## MZM1, Mitochondrial zinc maintenance protein 1, mitochondrial, Saccharomyces cerevisiae

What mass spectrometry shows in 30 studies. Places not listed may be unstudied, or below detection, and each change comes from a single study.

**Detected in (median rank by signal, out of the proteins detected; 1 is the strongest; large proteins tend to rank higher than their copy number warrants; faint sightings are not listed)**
- colonies [#1500 of 2500 (1 study)]
- cultured cells [#2100 of 3900 (25 studies, middle half 1900 to 2700)]

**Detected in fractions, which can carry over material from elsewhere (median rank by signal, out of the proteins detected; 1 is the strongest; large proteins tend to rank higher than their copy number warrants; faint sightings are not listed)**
- cultured cells, mitochondria [#500 of 2800 (3 studies, 240 to 610)]
- cultured cells, 1,000 g pellet [#890 of 3900 (1 study)]
- cultured cells, 3,000 g pellet [#910 of 3900 (1 study)]

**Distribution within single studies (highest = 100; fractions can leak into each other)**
- fractions of cultured cells: 3,000 g pellet 100, 1,000 g pellet 86, 6,000 g pellet 25

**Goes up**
- two-compartment scale-down system with glucose gradients vs single well-mixed chemostat [glucose-limited chemostat cultures of Saccharomyces cerevisiae CEN.PK113-7D]: 1.7-fold (n=18)

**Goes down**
- ups1Δ vs wild type [Saccharomyces cerevisiae cells grown in synthetic complete glucose medium]: 1.8-fold (n=4)
- 2 h recovery vs YPE growth, wild type [Saccharomyces cerevisiae cells]: 1.5-fold (n=3)